Cytochrome c oxidase subunit 5A, mitochondrial (COX5A) in Sus scrofa

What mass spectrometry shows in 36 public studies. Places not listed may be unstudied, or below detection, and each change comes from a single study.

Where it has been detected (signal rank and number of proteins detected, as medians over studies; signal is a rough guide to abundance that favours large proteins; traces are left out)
proximal colon [rank 47 of 3500 (1 study)]
heart left ventricle [rank 41 of 2400 (2 studies, 33 to 49)]
heart [rank 61 of 2400 (1 study)]
right atrium [rank 95 of 5200 (1 study)]
distal colon [rank 96 of 3200 (1 study)]
left atrium [rank 120 of 5200 (1 study)]
right ventricle [rank 140 of 5000 (1 study)]
skeletal muscle [rank 110 of 1900 (2 studies)]
left ventricle [rank 200 of 5000 (1 study)]
pancreatic ductal organoids [rank 320 of 8300 (1 study)]
longissimus dorsi muscle [rank 280 of 5100 (1 study)]
skeletal muscle [rank 130 of 780 (1 study)]
sperm [rank 180 of 1500 (2 studies, 100 to 250)]
cerebral cortex [rank 330 of 4600 (1 study)]
pancreas [rank 410 of 6500 (2 studies, 370 to 450)]
sperm [rank 250 of 1700 (1 study)]
anterior pituitary cells [rank 510 of 6400 (1 study)]
heart [rank 250 of 1400 (1 study)]
granulosa cells [rank 430 of 3700 (2 studies, 280 to 590)]
jejunum [rank 440 of 3500 (1 study)]
liver [rank 460 of 3700 (2 studies, 220 to 700)]
caudate nucleus [rank 560 of 5100 (1 study)]
glomerulus [rank 290 of 1400 (1 study)]
lung lower lobe [rank 460 of 3200 (1 study)]
lung [rank 430 of 2800 (2 studies, 220 to 640)]
stomach pylorus [rank 460 of 3000 (1 study)]
lung upper lobe [rank 460 of 2900 (1 study)]
duodenum [rank 530 of 3500 (1 study)]
peripheral blood mononuclear cells [rank 480 of 2800 (1 study)]
airway leukocytes [rank 460 of 2400 (1 study)]
vocal fold [rank 390 of 1600 (1 study)]
cecum [rank 640 of 3500 (1 study)]
fermented sausage (Sus scrofa with Lactococcus lactis) [rank 580 of 1900 (1 study)]
endometrium [rank 980 of 5100 (1 study)]
IPEC-J2 cells (Sus scrofa with Salmonella enterica) [rank 630 of 2100 (1 study)]
lung [rank 910 of 4200 (2 studies, 510 to 1300)]
ileum [rank 860 of 3300 (1 study)]
IPEC-J2 cells [rank 710 of 2000 (1 study)]
jejunum [rank 760 of 1300 (1 study)]
breast [rank 1300 of 2200 (1 study)]
kidney [rank 1900 of 3300 (1 study)]

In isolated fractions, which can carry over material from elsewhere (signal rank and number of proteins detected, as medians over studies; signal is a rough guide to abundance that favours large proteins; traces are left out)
gastric parietal cells, stimulation-associated vesicles [rank 51 of 2400 (1 study)]
gastric parietal cells, tubulovesicles [rank 82 of 2400 (1 study)]

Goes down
longissimus dorsi muscle of small-body Lijiang pigs; 6 months vs 0 months old, small-body Lijiang pigs: 1.7× (n=3)
skeletal muscle (tibialis cranialis) of 3.5-month-old pigs; Duchenne muscular dystrophy model (DMD exon 52 deletion) vs wild type: 2.4× (n=3)